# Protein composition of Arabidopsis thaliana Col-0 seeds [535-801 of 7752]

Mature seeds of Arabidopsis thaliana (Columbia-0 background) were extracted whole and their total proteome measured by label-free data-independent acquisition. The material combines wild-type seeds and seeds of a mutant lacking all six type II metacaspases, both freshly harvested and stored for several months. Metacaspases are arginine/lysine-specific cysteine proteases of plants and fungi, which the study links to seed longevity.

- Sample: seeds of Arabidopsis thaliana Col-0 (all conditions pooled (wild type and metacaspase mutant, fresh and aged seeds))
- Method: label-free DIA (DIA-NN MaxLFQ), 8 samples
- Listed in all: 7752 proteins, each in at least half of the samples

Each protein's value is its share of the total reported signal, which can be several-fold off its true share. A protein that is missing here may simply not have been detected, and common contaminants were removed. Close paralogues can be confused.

535. TL29 – Thylakoid lumenal 29 kDa protein, chloroplastic [P82281] | 0.016%
536. At5g13450 – ATP synthase subunit O, mitochondrial [Q96251] | 0.016%
537. RPL28A – Large ribosomal subunit protein eL28z [O82204] | 0.016%
538. At2g44050 – 6,7-dimethyl-8-ribityllumazine synthase, chloroplastic [O80575] | 0.016%
539. PPC1 – Phosphoenolpyruvate carboxylase 1 [Q9MAH0] | 0.016%
540. FUC95A – Alpha-L-fucosidase 2 [Q8L7W8] | 0.016%
541. RPL7D – Large ribosomal subunit protein uL30w [Q9LHP1] | 0.016%
542. CPN60A1 – Chaperonin 60 subunit alpha 1, chloroplastic [P21238] | 0.016%
543. TIF4A-2 – Eukaryotic initiation factor 4A-2 [P41377] | 0.016%
544. RPS2A/RPS2B – Small ribosomal subunit protein uS5z [Q8L8Y0] | 0.016%
545. AGT2 – Alanine--glyoxylate aminotransferase 2 homolog 1, mitochondrial [Q940M2] | 0.016%
546. At4g34450 – Coatomer subunit gamma [Q0WW26] | 0.016%
547. OEP163 – Outer envelope pore protein 16-3, chloroplastic/mitochondrial [O48528] | 0.016%
548. PGM2 – Probable 2,3-bisphosphoglycerate-independent phosphoglycerate mutase 2 [Q9M9K1] | 0.016%
549. SDR3c – Short-chain dehydrogenase reductase 3c [O80714] | 0.016%
550. At4g03200 – Catalytics [F4JI63] | 0.016%
551. RPN3A – 26S proteasome non-ATPase regulatory subunit 3 homolog A [Q9LNU4] | 0.016%
552. RPT4B – 26S proteasome regulatory subunit S10B homolog B [Q9MAK9] | 0.016%
553. PHB1 – Prohibitin-1, mitochondrial [O49460] | 0.016%
554. At2g15010 – Probable thionin-2.3 [Q8VZK8] | 0.016%
555. YchF1 – Obg-like ATPase 1 [Q9SA73] | 0.016%
556. PAB2 – Polyadenylate-binding protein 2 [P42731] | 0.016%
557. SDH1-1 – Succinate dehydrogenase [ubiquinone] flavoprotein subunit 1, mitochondrial [O82663] | 0.016%
558. RPL7C – Large ribosomal subunit protein uL30x [P60039] | 0.016%
559. RPN6 – 26S proteasome non-ATPase regulatory subunit 11 homolog [Q9LP45] | 0.016%
560. BGAL6 – Beta-galactosidase 6 [Q9FFN4] | 0.016%
561. RER4 – Protein RETICULATA-RELATED 4, chloroplastic [Q94CJ5] | 0.016%
562. At3g18570 – Oleosin family protein [Q9LII2] | 0.016%
563. PBD1 – Proteasome subunit beta type-2-A [O23714] | 0.016%
564. TGG1 – Myrosinase 1 [P37702] | 0.016%
565. SHM2 – Serine hydroxymethyltransferase 2, mitochondrial [Q94C74] | 0.016%
566. NSP5 – Thiohydroximate-O-sulfate sulfur/sulfate-lyase (nitrile-forming) NSP5 [Q93XW5] | 0.016%
567. CYOP – Probable cytosolic oligopeptidase A [Q949P2] | 0.016%
568. SMP1 – SEED MATURATION PROTEIN 1 [Q9LE44] | 0.016%
569. PRS4 – Ribose-phosphate pyrophosphokinase 4 [Q680A5] | 0.016%
570. At2g29300 – Tropinone reductase homolog At2g29300 [Q42182] | 0.016%
571. MPA1 – Puromycin-sensitive aminopeptidase [Q8H0S9] | 0.016%
572. CSP2 – Cold shock protein 2 [Q41188] | 0.015%
573. HIR4 – Hypersensitive-induced response protein 4 [Q9FHM7] | 0.015%
574. NAD7 – NADH dehydrogenase [ubiquinone] iron-sulfur protein 2 [P93306] | 0.015%
575. UCR1-1 – Cytochrome b-c1 complex subunit Rieske-1, mitochondrial [Q94JS0] | 0.015%
576. RPN3B – 26S proteasome non-ATPase regulatory subunit 3 homolog B [Q9LQR8] | 0.015%
577. At3g58610 – Ketol-acid reductoisomerase, chloroplastic [Q05758] | 0.015%
578. ASE2 – Amidophosphoribosyltransferase 2, chloroplastic [Q9STG9] | 0.015%
579. CPN60B1 – Chaperonin 60 subunit beta 1, chloroplastic [P21240] | 0.015%
580. PMDH1 – Malate dehydrogenase 1, peroxisomal [O82399] | 0.015%
581. NAD9 – NADH dehydrogenase [ubiquinone] iron-sulfur protein 3 [Q95748] | 0.015%
582. At1g29880 – Glycine--tRNA ligase, mitochondrial 1 [O23627] | 0.015%
583. At2g21160 – Translocon-associated protein subunit alpha [P45434] | 0.015%
584. RH15/RH56 – DEAD-box ATP-dependent RNA helicase 15 [Q56XG6] | 0.015%
585. POP2 – Gamma-aminobutyrate transaminase POP2, mitochondrial [Q94CE5] | 0.015%
586. F17F16.3 – F17F16.3 protein [Q9FWR1] | 0.015%
587. SOX – Sulfite oxidase [Q9S850] | 0.015%
588. RPL38A – Large ribosomal subunit protein eL38z/eL38y [O22860] | 0.015%
589. VSR4 – Vacuolar-sorting receptor 4 [Q56ZQ3] | 0.015%
590. EM1 – Em-like protein GEA1 [Q07187] | 0.015%
591. At1g14810 – aspartate-semialdehyde dehydrogenase [Q8VYI4] | 0.015%
592. VEP1 – 3-oxo-Delta(4,5)-steroid 5-beta-reductase [Q9STX2] | 0.015%
593. MUF9.9 – Protein transport protein Sec61 subunit beta [Q9FKK1] | 0.015%
594. At5g27470 – Serine--tRNA ligase, cytoplasmic [Q39230] | 0.015%
595. At4g12130 – Putative transferase At4g12130, mitochondrial [Q8L733] | 0.015%
596. NFD2 – Protein NUCLEAR FUSION DEFECTIVE 2 [Q9FYL8] | 0.015%
597. RPN2A – 26S proteasome non-ATPase regulatory subunit 1 homolog A [O48844] | 0.015%
598. RABB1B – Ras-related protein RABB1b [Q38922] | 0.015%
599. APS1 – Glucose-1-phosphate adenylyltransferase small subunit, chloroplastic [P55228] | 0.015%
600. THI1 – Thiamine thiazole synthase, chloroplastic [Q38814] | 0.015%
601. FOX3 – Berberine bridge enzyme-like 5 [Q9FZC6] | 0.015%
602. RPT3 – 26S proteasome regulatory subunit 6B homolog [Q9SEI4] | 0.014%
603. AAE20 – Benzoate--CoA ligase, peroxisomal [Q9SS01] | 0.014%
604. EIF6-2 – Eukaryotic translation initiation factor 6-2 [Q9M060] | 0.014%
605. ACLA-3 – ATP-citrate synthase alpha chain protein 3 [O80526] | 0.014%
606. BGLC3 – Glycosyl hydrolase family protein [A0A1P8B9U3] | 0.014%
607. SDR1 – (+)-neomenthol dehydrogenase [Q9M2E2] | 0.014%
608. RABH1B – Ras-related protein RABH1b [O80501] | 0.014%
609. At5g19440 – At5g19440 [Q29Q34] | 0.014%
610. At1g27350 – At1g27330 [Q84K46] | 0.014%
611. HEXO3 – Beta-hexosaminidase 3 [Q8L7S6] | 0.014%
612. CBSX3 – CBS domain-containing protein CBSX3, mitochondrial [Q9LEV3] | 0.014%
613. accD – Acetyl-coenzyme A carboxylase carboxyl transferase subunit beta, chloroplastic [P56765] | 0.014%
614. RABD1 – Ras-related protein RABD1 [Q9ZRE2] | 0.014%
615. PDH2 – Pyruvate dehydrogenase E1 component subunit beta-1, mitochondrial [Q38799] | 0.014%
616. PUMP1 – Mitochondrial uncoupling protein 1 [O81845] | 0.014%
617. DIM – Delta(24)-sterol reductase [Q39085] | 0.014%
618. At5g11680 – Classical AGP protein [Q9LYG2] | 0.014%
619. TIF3A1 – Eukaryotic translation initiation factor 3 subunit A [Q9LD55] | 0.014%
620. At1g65820 – Glutathione S-transferase 3, mitochondrial [F4IBL0] | 0.014%
621. CCT8 – T-complex protein 1 subunit theta [Q94K05] | 0.014%
622. At3g15090 – AT3g15090/K15M2_24 [Q9LK96] | 0.014%
623. EBM – Mannosylglycoprotein endo-beta-mannosidase [Q75W54] | 0.014%
624. MPPalpha1 – Probable mitochondrial-processing peptidase subunit alpha-1, mitochondrial [Q9ZU25] | 0.014%
625. PIP1-3 – Aquaporin PIP1-3 [Q08733] | 0.014%
626. GRF4 – 14-3-3-like protein GF14 phi [P46077] | 0.014%
627. PRXIIF – Peroxiredoxin-2F, mitochondrial [Q9M7T0] | 0.014%
628. At4g13200 – Uncharacterized protein At4g13200, chloroplastic [Q8LDV3] | 0.014%
629. ACT1/ACT3 – Actin-1 [P0CJ46] | 0.014%
630. TUFA – Elongation factor Tu, mitochondrial [Q9ZT91] | 0.014%
631. PATL3 – Patellin-3 [Q56Z59] | 0.014%
632. PBG1 – Proteasome subunit beta type-4 [Q7DLR9] | 0.014%
633. IBI1 – Aspartate--tRNA ligase 2, cytoplasmic [Q9M084] | 0.014%
634. At1g09500 – At1g09500/F14J9_16 [O80533] | 0.014%
635. PBC1 – Proteasome subunit beta type-3-A [Q9XI05] | 0.014%
636. S-ACP-DES5 – Stearoyl-[acyl-carrier-protein] 9-desaturase 5, chloroplastic [Q9M879] | 0.014%
637. TSPO – Translocator protein homolog [O82245] | 0.014%
638. At2g25890 – Oleosin [O82308] | 0.014%
639. At4g21020 – Late embryogenesis abundant protein (LEA) family protein [Q9SUB2] | 0.014%
640. DTC – Mitochondrial dicarboxylate/tricarboxylate transporter DTC [Q9C5M0] | 0.014%
641. COQ9 – Ubiquinone biosynthesis protein [F4IE14] | 0.014%
642. EXPA1 – Expansin-A1 [Q9C554] | 0.014%
643. At5g66530 – glucose-6-phosphate 1-epimerase [A0A1P8BDF7] | 0.014%
644. RPN7 – 26S proteasome non-ATPase regulatory subunit 6 homolog [Q93Y35] | 0.013%
645. PGL3 – 6-phosphogluconolactonase 3, chloroplastic [Q84WW2] | 0.013%
646. TIF3F1 – Eukaryotic translation initiation factor 3 subunit F [O04202] | 0.013%
647. MSR4 – Peptide methionine sulfoxide reductase A4, chloroplastic [P54150] | 0.013%
648. LTA2 – Dihydrolipoyllysine-residue acetyltransferase component 4 of pyruvate dehydrogenase complex, chloroplastic [Q9SQI8] | 0.013%
649. TIF3I1 – Eukaryotic translation initiation factor 3 subunit I [Q38884] | 0.013%
650. FKBP62 – Peptidyl-prolyl cis-trans isomerase FKBP62 [Q38931] | 0.013%
651. OASB – Cysteine synthase, chloroplastic/chromoplastic [P47999] | 0.013%
652. AAO1 – Indole-3-acetaldehyde oxidase [Q7G193] | 0.013%
653. PAA2 – Proteasome subunit alpha type-6-B [O81147] | 0.013%
654. At5g66090 – Cell wall integrity/stress response component [Q9FKX3] | 0.013%
655. NTF2B – Nuclear transport factor 2B [Q9C7F5] | 0.013%
656. HAT – Zinc finger BED domain-containing protein DAYSLEEPER [Q9M2N5] | 0.013%
657. At3g12800 – Peroxisomal 2,4-dienoyl-CoA reductase [(3E)-enoyl-CoA-producing] [Q9LTV6] | 0.013%
658. RPS27D – Small ribosomal subunit protein eS27w [Q8L953] | 0.013%
659. RGP2 – UDP-arabinopyranose mutase 2 [Q9LFW1] | 0.013%
660. At2g37660 – Uncharacterized protein At2g37660, chloroplastic [O80934] | 0.013%
661. SYT1 – Synaptotagmin-1 [Q9SKR2] | 0.013%
662. petA – Cytochrome f [P56771] | 0.013%
663. FLA8 – Fasciclin-like arabinogalactan protein 8 [O22126] | 0.013%
664. HSP70-7 – Heat shock 70 kDa protein 7, chloroplastic [Q9LTX9] | 0.013%
665. HSP70-3 – Heat shock 70 kDa protein 3 [O65719] | 0.013%
666. XTH11 – Probable xyloglucan endotransglucosylase/hydrolase protein 11 [Q9SMP1] | 0.013%
667. RABA1A – Ras-related protein RABA1a [P28185] | 0.013%
668. TIM – Triosephosphate isomerase, chloroplastic [Q9SKP6] | 0.013%
669. GSTU16 – Glutathione S-transferase U16 [Q9XIF8] | 0.013%
670. LPD1 – Dihydrolipoyl dehydrogenase 1, mitochondrial [Q9M5K3] | 0.013%
671. HSP70-1 – Heat shock 70 kDa protein 1 [P22953] | 0.013%
672. ASD1 – Alpha-L-arabinofuranosidase 1 [Q9SG80] | 0.013%
673. ACX1 – Peroxisomal acyl-coenzyme A oxidase 1 [O65202] | 0.013%
674. RAD52-2 – DNA repair RAD52-like protein 2, chloroplastic [Q9FIJ4] | 0.013%
675. At3g51890 – Clathrin light chain 3 [F4J5M9] | 0.013%
676. MQJ2.6 – Cinnamoyl-CoA reductase-like protein [Q9FGH3] | 0.013%
677. RPS14C – Small ribosomal subunit protein uS11x [P42036] | 0.013%
678. SRK2B – Serine/threonine-protein kinase SRK2B [Q9C958] | 0.013%
679. LEA – Probable dehydrin LEA [Q96261] | 0.013%
680. RPS29A – Small ribosomal subunit protein uS14z/uS14y/uS14x [Q680P8] | 0.013%
681. RPL31B – Large ribosomal subunit protein eL31y [Q9STR1] | 0.013%
682. ACO3 – Aconitate hydratase 3, mitochondrial [Q9SIB9] | 0.013%
683. AIR12 – Auxin-induced in root cultures protein 12 [Q94BT2] | 0.013%
684. At2g34040 – Apoptosis inhibitory protein 5 (API5) [O22957] | 0.013%
685. At4g37550 – AT4G37550 protein [B9DFI3] | 0.013%
686. RPL24B – Large ribosomal subunit protein eL24y [P38666] | 0.013%
687. At3g17770 – At3g17770 [Q494P3] | 0.013%
688. AED3 – Aspartyl protease AED3 [O04496] | 0.013%
689. RPN8A – 26S proteasome non-ATPase regulatory subunit 7 homolog A [O24412] | 0.013%
690. DJ1B – Protein DJ-1 homolog B [Q9MAH3] | 0.013%
691. MSJ1.9 – 2-nitropropane dioxygenase-like protein [Q9FMG0] | 0.013%
692. ALDH5F1 – Succinate-semialdehyde dehydrogenase, mitochondrial [Q9SAK4] | 0.013%
693. At2g20360 – NADH dehydrogenase [ubiquinone] 1 alpha subcomplex subunit 9, mitochondrial [Q9SK66] | 0.013%
694. At1g32060 – Phosphoribulokinase, chloroplastic [P25697] | 0.013%
695. UGT89C1 – Flavonol 7-O-rhamnosyltransferase [Q9LNE6] | 0.013%
696. METK3 – S-adenosylmethionine synthase 3 [Q9SJL8] | 0.013%
697. RPN10 – 26S proteasome non-ATPase regulatory subunit 4 homolog [P55034] | 0.013%
698. YMF19 – ATP synthase protein YMF19 [P93303] | 0.013%
699. RPP2B – Large ribosomal subunit protein P2y [Q9SLF7] | 0.013%
700. PP2AA2 – Serine/threonine-protein phosphatase 2A 65 kDa regulatory subunit A beta isoform [Q38950] | 0.013%
701. GDCST – Aminomethyltransferase, mitochondrial [O65396] | 0.013%
702. BTF3 – Basic transcription factor 3 [Q9SMW7] | 0.013%
703. T22I11.11 – Secondary thiamine-phosphate synthase enzyme [Q9LPU1] | 0.013%
704. CYN – Cyanate hydratase [O22683] | 0.013%
705. UBP6 – Ubiquitin carboxyl-terminal hydrolase 6 [Q949Y0] | 0.013%
706. IMK2 – Probably inactive leucine-rich repeat receptor-like protein kinase IMK2 [Q9SCT4] | 0.013%
707. CLPP5 – ATP-dependent Clp protease proteolytic subunit 5, chloroplastic [Q9S834] | 0.013%
708. THRRS – Threonine--tRNA ligase, mitochondrial 1 [O04630] | 0.012%
709. LGALDH – L-galactose dehydrogenase [O81884] | 0.012%
710. GLL23 – Inactive GDSL esterase/lipase-like protein 23 [Q8W4H8] | 0.012%
711. At1g16350 – Inosine-5'-monophosphate dehydrogenase 2 [Q9SA34] | 0.012%
712. PGD1 – 6-phosphogluconate dehydrogenase, decarboxylating 1, chloroplastic [Q9SH69] | 0.012%
713. ATNPC1-2 – Patched family protein [F4JTN0] | 0.012%
714. dl3740c – HSR201-like protein [O23392] | 0.012%
715. ANN1 – Annexin D1 [Q9SYT0] | 0.012%
716. CCT4 – T-complex protein 1 subunit delta [Q9LV21] | 0.012%
717. DHQS – 3-dehydroquinate synthase, chloroplastic [Q8VYV7] | 0.012%
718. TUBA5/TUBA3 – Tubulin alpha-5 chain [B9DHQ0] | 0.012%
719. At1g18070 – Eukaryotic peptide chain release factor GTP-binding subunit [Q8L835] | 0.012%
720. MDB19.5 – Alpha/beta-Hydrolases superfamily protein [Q94JY3] | 0.012%
721. PPC2 – Phosphoenolpyruvate carboxylase 2 [Q5GM68] | 0.012%
722. CCT6A – T-complex protein 1 subunit zeta 1 [Q9M888] | 0.012%
723. RALFL33 – Protein RALF-like 33 [Q8L9P8] | 0.012%
724. RPP3B – Large ribosomal subunit protein P3y [Q9LVC9] | 0.012%
725. At5g42570 – Endoplasmic reticulum transmembrane protein [Q93XZ7] | 0.012%
726. RABB1C – Ras-related protein RABB1c [P92963] | 0.012%
727. S1FA1 – DNA-binding protein S1FA1 [P42551] | 0.012%
728. RPL28C – Large ribosomal subunit protein eL28y [Q9M0E2] | 0.012%
729. PGI1 – Glucose-6-phosphate isomerase 1, chloroplastic [Q8H103] | 0.012%
730. GSA1 – Glutamate-1-semialdehyde 2,1-aminomutase 1, chloroplastic [P42799] | 0.012%
731. At5g22880 – Histone H2B.10 [Q9FFC0] | 0.012%
732. RGGC – RGG repeats nuclear RNA binding protein C [Q9LVT8] | 0.012%
733. MRF1 – MA3 DOMAIN-CONTAINING TRANSLATION REGULATORY FACTOR 1 [Q94BR1] | 0.012%
734. RPT5A – 26S proteasome regulatory subunit 6A homolog A [Q9SEI2] | 0.012%
735. At4g25900 – glucose-6-phosphate 1-epimerase [Q940G5] | 0.012%
736. SKS4 – At4g22010 [O65449] | 0.012%
737. At4g17830 – Acetylornithine deacetylase [Q9C5C4] | 0.012%
738. AGO4 – Protein argonaute 4 [Q9ZVD5] | 0.012%
739. SBT1.7 – Subtilisin-like protease SBT1.7 [O65351] | 0.012%
740. PCK1 – Phosphoenolpyruvate carboxykinase (ATP) 1 [Q9T074] | 0.012%
741. AKR4C8 – Aldo-keto reductase family 4 member C8 [O80944] | 0.012%
742. STR4 – Rhodanese-like domain-containing protein 4, chloroplastic [Q9M158] | 0.012%
743. FIP1 – GEM-like protein 1 [Q9SE96] | 0.012%
744. UBP13 – Ubiquitin C-terminal hydrolase 13 [Q84WU2] | 0.012%
745. F4F15.340 – AT3g52230/F4F15_340 [Q9SUY2] | 0.012%
746. GRF9 – 14-3-3-like protein GF14 mu [Q96299] | 0.012%
747. GLO5 – Glycolate oxidase 3 [O49506] | 0.012%
748. At5g08300 – Succinate--CoA ligase [ADP-forming] subunit alpha-1, mitochondrial [P68209] | 0.012%
749. CAP1 – Cyclase-associated protein 1 [O65902] | 0.012%
750. SEC31B – Protein transport protein SEC31 homolog B [Q8L611] | 0.012%
751. At1g22430 – Alcohol dehydrogenase-like 1 [Q9SK86] | 0.012%
752. At5g27670 – Probable histone H2A.5 [Q94F49] | 0.012%
753. TIF3C1 – Eukaryotic translation initiation factor 3 subunit C [O49160] | 0.012%
754. GSH1 – Glutamate--cysteine ligase, chloroplastic [P46309] | 0.012%
755. RGP5 – Probable UDP-arabinopyranose mutase 5 [Q9FFD2] | 0.012%
756. At4g25580 – At4g25580/M7J2_50 [Q8RY15] | 0.012%
757. NIT3 – Nitrilase 3 [P46010] | 0.012%
758. RPL12A/RPL12C – Large ribosomal subunit protein bL12cz [P36210] | 0.012%
759. ACCT1 – Acetyl-CoA acetyltransferase 1 [Q9FIK7] | 0.012%
760. RBCS-2B/RBCS-3B – Ribulose bisphosphate carboxylase small subunit 2B, chloroplastic [P10797] | 0.011%
761. PPDK – Pyruvate, phosphate dikinase 1, chloroplastic [O23404] | 0.011%
762. At4g02340 – soluble epoxide hydrolase [O81299] | 0.011%
763. DAA1 – P-loop containing nucleoside triphosphate hydrolases superfamily protein [F4I5A3] | 0.011%
764. At2g27730 – Uncharacterized protein At2g27730, mitochondrial [Q9ZUX4] | 0.011%
765. ARF3 – ADP-ribosylation factor 3 [P40940] | 0.011%
766. TPL – Protein TOPLESS [Q94AI7] | 0.011%
767. At2g47710 – Adenine nucleotide alpha hydrolases-like superfamily protein [O82240] | 0.011%
768. UBC9/UBC10 – SUMO-conjugating enzyme UBC9 [P35132] | 0.011%
769. TT10 – Laccase-15 [Q84J37] | 0.011%
770. CYTB5-D – Cytochrome B5 isoform D [Q9ZWT2] | 0.011%
771. RPN1A – 26S proteasome non-ATPase regulatory subunit 2 homolog A [Q9SIV2] | 0.011%
772. At4g31480 – Coatomer subunit beta-1 [Q9SV21] | 0.011%
773. AGAL1 – Alpha-galactosidase 1 [Q9FT97] | 0.011%
774. XK2 – Xylulose kinase 2 [Q949W8] | 0.011%
775. IPP2 – Isopentenyl-diphosphate Delta-isomerase II, chloroplastic [Q42553] | 0.011%
776. MPL12.1 – At5g46230 [Q9FL37] | 0.011%
777. At1g08170 – Histone H2B.2 [Q9SGE3] | 0.011%
778. SYNC1 – Asparagine--tRNA ligase, cytoplasmic 1 [Q9SW96] | 0.011%
779. ECHIA – Probable enoyl-CoA hydratase 1, peroxisomal [Q6NL24] | 0.011%
780. SCPL17 – Serine carboxypeptidase-like 17 [Q9C7D6] | 0.011%
781. UBA1 – Ubiquitin-activating enzyme E1 1 [P93028] | 0.011%
782. FAH – Fumarylacetoacetase [Q8RW90] | 0.011%
783. NAGLU – Alpha-N-acetylglucosaminidase [Q9FNA3] | 0.011%
784. APM1 – Aminopeptidase M1 [Q8VZH2] | 0.011%
785. UVR8 – Ultraviolet-B receptor UVR8 [Q9FN03] | 0.011%
786. GSTZ1 – Glutathione S-transferase Z1 [Q9ZVQ3] | 0.011%
787. At3g62120 – Proline--tRNA ligase, cytoplasmic [Q9M1R2] | 0.011%
788. UAH – Ureidoglycolate hydrolase [Q8VXY9] | 0.011%
789. At5g16150 – Plastidic glucose transporter 4 [Q56ZZ7] | 0.011%
790. MOP10.2 – AT5g05480/MOP10_2 [Q9FFG6] | 0.011%
791. HTR4 – Histone H3.3 [P59169] | 0.011%
792. RPL27AB – Large ribosomal subunit protein uL15y [Q9LR33] | 0.011%
793. SPI-1 – At1g71950 [Q9C8W7] | 0.011%
794. SKU5 – Monocopper oxidase-like protein SKU5 [Q9SU40] | 0.011%
795. VHA-H – V-type proton ATPase subunit H [Q9LX65] | 0.011%
796. LFNR2 – Ferredoxin--NADP reductase, leaf isozyme 2, chloroplastic [Q8W493] | 0.011%
797. At2g44310 – Calcium-binding EF-hand family protein [O64866] | 0.011%
798. TIC20-II – Protein TIC 20-II, chloroplastic [O82251] | 0.011%
799. RPN2 – Dolichyl-diphosphooligosaccharide--protein glycosyltransferase subunit 2 [Q93Z16] | 0.011%
800. CLB – Calcium-dependent lipid-binding protein [Q9LEX1] | 0.011%
801. GPX2 – Probable glutathione peroxidase 2 [O04922] | 0.011%